== Phosphoproteome of human stem cell-derived cardiac organoids treated with mavacamten versus DMSO ==

Human cardiac organoids made from pluripotent stem cells were treated with mavacamten or with the DMSO vehicle. Their phosphorylated peptides were then enriched and measured. Mavacamten is a cardiac myosin inhibitor that holds beta-cardiac myosin in an energy-sparing state and so suppresses active contraction. The study asks whether losing contraction lets cardiomyocytes re-enter the cell cycle.

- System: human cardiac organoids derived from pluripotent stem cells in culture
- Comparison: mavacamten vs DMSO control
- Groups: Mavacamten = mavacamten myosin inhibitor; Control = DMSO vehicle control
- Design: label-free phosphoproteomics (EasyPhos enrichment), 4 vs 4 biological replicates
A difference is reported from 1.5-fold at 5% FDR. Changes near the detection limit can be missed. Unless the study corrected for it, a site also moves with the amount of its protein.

Of 2732 phosphorylation sites compared, 48 were higher and 14 lower in “Mavacamten” than in “Control”.

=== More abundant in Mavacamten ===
- HNRNPC S299 (Heterogeneous nuclear ribonucleoproteins C1/C2) [P07910] — 120x, 4/4 agree, q=0.01
- CTR9 S970 (RNA polymerase-associated protein CTR9 homolog) [Q6PD62] — 85x, 4/4 agree, q=0.001
- SRRM1 S740 (Serine/arginine repetitive matrix protein 1) [Q8IYB3] — 83x, 4/4 agree, q=0.001
- SRRT S4 (Serrate RNA effector molecule homolog) [Q9BXP5] — 75x, 4/4 agree, q=0.003
- SRRM1 S414 (Serine/arginine repetitive matrix protein 1) [Q8IYB3] — 70x, 4/4 agree, q=0.001
- MCMBP S154 (Mini-chromosome maintenance complex-binding protein) [Q9BTE3] — 58x, 4/4 agree, q=0.001
- DNAJC17 S112 (DnaJ homolog subfamily C member 17) [Q9NVM6] — 44x, 4/4 agree, q=0.003
- NUCKS1 S79 (Nuclear ubiquitous casein and cyclin-dependent kinase substrate 1) [Q9H1E3] — 38x, 4/4 agree, q=0.007
- SRRM1 S452 (Serine/arginine repetitive matrix protein 1) [Q8IYB3] — 36x, 4/4 agree, q=0.009
- NUCKS1 S75 (Nuclear ubiquitous casein and cyclin-dependent kinase substrate 1) [Q9H1E3] — 26x, 4/4 agree, q=0.01
- ACIN1 S388 (Apoptotic chromatin condensation inducer in the nucleus) [Q9UKV3] — 25x, 4/4 agree, q=0.03
- ILF3 S382 (Interleukin enhancer-binding factor 3) [Q12906] — 21x, 4/4 agree, q=0.003
- SMARCC1 S310 (SWI/SNF complex subunit SMARCC1) [Q92922] — 20x, 4/4 agree, q=0.03
- TOP2A S1106 (DNA topoisomerase 2-alpha) [P11388] — 19x, 4/4 agree, q=0.007
- SSB S366 (Lupus La protein) [P05455] — 14x, 4/4 agree, q=0.003
- HSP90AA1 S263 (Heat shock protein HSP 90-alpha) [P07900] — 14x, 4/4 agree, q=0.03
- SRRM1 S465 (Serine/arginine repetitive matrix protein 1) [Q8IYB3] — 8.2x, 3/3 agree, q=0.01
- MAP1B S1016 (Microtubule-associated protein 1B) [P46821] — 7.7x, 4/4 agree, q=0.01
- DSP S7 (Desmoplakin) [P15924] — 6.7x, 4/4 agree, q=0.03
- UFL1 S458 (E3 UFM1-protein ligase 1) [O94874] — 6.5x, 4/4 agree, q=0.04
- SAFB S384 (Scaffold attachment factor B1) [Q15424] — 4x, 4/4 agree, q=0.003
- MAGED2 S2 (Melanoma-associated antigen D2) [Q9UNF1] — 3.8x, 4/4 agree, q=0.03
- AKAP12 S1587 (A-kinase anchor protein 12) [Q02952] — 3.2x, 4/4 agree, q=0.01
- SCAP S851 (Sterol regulatory element-binding protein cleavage-activating protein) [Q12770] — 2.9x, 4/4 agree, q=0.03
- HNRNPUL2 S185 (Heterogeneous nuclear ribonucleoprotein U-like protein 2) [Q1KMD3] — 2.6x, 4/4 agree, q=0.01

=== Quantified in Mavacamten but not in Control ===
- PDHA1 S293 (Pyruvate dehydrogenase E1 component subunit alpha, somatic form, mitochondrial) [P08559] — 4/4 replicates
- CEFIP S116 (Cardiac-enriched FHL2-interacting protein) [Q711Q0] — 4/4 replicates
- HRC S494 (Sarcoplasmic reticulum histidine-rich calcium-binding protein) [P23327] — 4/4 replicates
- LRRC47 S528 (Leucine-rich repeat-containing protein 47) [Q8N1G4] — 4/4 replicates
- AKT1 S124 (RAC-alpha serine/threonine-protein kinase) [P31749] — 4/4 replicates
- PURB S304 (Transcriptional regulator protein Pur-beta) [Q96QR8] — 4/4 replicates
- BIN1 S296 (Myc box-dependent-interacting protein 1) [O00499] — 4/4 replicates
- BCLAF1 S397 (Bcl-2-associated transcription factor 1) [Q9NYF8] — 4/4 replicates
- AAK1 T674 and/or S678 (AP2-associated protein kinase 1) [Q2M2I8] — 4/4 replicates
- ZRANB2 S153 (Zinc finger Ran-binding domain-containing protein 2) [O95218] — 4/4 replicates
- PLEKHA7 T538 (Pleckstrin homology domain-containing family A member 7) [Q6IQ23] — 4/4 replicates
- SRSF11 S434 (Serine/arginine-rich splicing factor 11) [Q05519] — 4/4 replicates
- ZMYND8 S488 (MYND-type zinc finger-containing chromatin reader ZMYND8) [Q9ULU4] — 4/4 replicates
- ABCF1 S228 (ATP-binding cassette sub-family F member 1) [Q8NE71] — 4/4 replicates
- TNKS1BP1 S494 (182 kDa tankyrase-1-binding protein) [Q9C0C2] — 4/4 replicates
- PAN2 T1188 (PAN2-PAN3 deadenylation complex catalytic subunit PAN2) [Q504Q3] — 4/4 replicates
- ZC3H13 S1208 (Zinc finger CCCH domain-containing protein 13) [Q5T200] — 4/4 replicates
- VPS4B S102 (Vacuolar protein sorting-associated protein 4B) [O75351] — 4/4 replicates
- SVIL S66 (Supervillin) [O95425] — 4/4 replicates
- SLK S565 (STE20-like serine/threonine-protein kinase) [Q9H2G2] — 4/4 replicates
- CTNND2 T278 (Catenin delta-2) [Q9UQB3] — 4/4 replicates
- PPP1R12B S823 (Protein phosphatase 1 regulatory subunit 12B) [O60237] — 4/4 replicates
- DDX5 S6 (Probable ATP-dependent RNA helicase DDX5) [P17844] — 4/4 replicates

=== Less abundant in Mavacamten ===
- U2AF2 S2 (Splicing factor U2AF 65 kDa subunit) [P26368] — 27x, 4/4 agree, q=0.001
- NEXN S80 (Nexilin) [Q0ZGT2] — 12x, 4/4 agree, q=0.03
- LMOD2 T59 (Leiomodin-2) [Q6P5Q4] — 8x, 3/3 agree, q=0.02
- COL1A1 S363 (Collagen alpha-1(I) chain) [P02452] — 5x, 4/4 agree, q=0.002
- TOMM22 S15 (Mitochondrial import receptor subunit TOM22 homolog) [Q9NS69] — 4.9x, 4/4 agree, q=0.001
- MYH9 S1943 (Myosin-9) [P35579] — 3.9x, 4/4 agree, q=0.001
- SORBS2 S298 (Sorbin and SH3 domain-containing protein 2) [O94875] — 3.9x, 4/4 agree, q=0.04
- SORBS2 S302 (Sorbin and SH3 domain-containing protein 2) [O94875] — 3.9x, 4/4 agree, q=0.04
- COL2A1 S1039 (Collagen alpha-1(II) chain) [P02458] — 2.6x, 4/4 agree, q=0.02
- PCNT T2362 (Pericentrin) [O95613] — 2.3x, 4/4 agree, q=0.03
- AHNAK S5448 (Neuroblast differentiation-associated protein AHNAK) [Q09666] — 2x, 4/4 agree, q=0.03
- AIFM1 S268 (Apoptosis-inducing factor 1, mitochondrial) [O95831] — 1.8x, 4/4 agree, q=0.03
- RUNX1T1 T592 (Protein CBFA2T1) [Q06455] — 1.8x, 4/4 agree, q=0.04
- AHNAK S5110 (Neuroblast differentiation-associated protein AHNAK) [Q09666] — 1.6x, 4/4 agree, q=0.03

Many of the sites that rise sit on cell-cycle proteins such as TOP2A S1106, NUCKS1 and MCMBP, and on RNA-processing factors such as SRRM1, HNRNPC and SRRT. Sites on the sarcomere-associated proteins LMOD2 (T59) and NEXN (S80) fall. The organoids also contain stromal cells, which is why collagen sites appear, and a change at a site may partly reflect a change in the amount of its protein.